orf19.11477 (Dolichyl-diphosphooligosaccharide--protein glycotransferase), Candida albicans [Q5AK26]

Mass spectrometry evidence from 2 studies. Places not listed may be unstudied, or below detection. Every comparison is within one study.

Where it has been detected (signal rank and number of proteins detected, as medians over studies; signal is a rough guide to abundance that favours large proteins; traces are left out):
  cultured cells; #1700 of 3300 (1 study)
  bone marrow-derived macrophages (Mus musculus with Candida albicans); #3900 of 9300 (1 study)

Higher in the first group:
  Candida albicans SC5314 cells; Spider medium vs YNB minimal medium: 1.6× (n=4)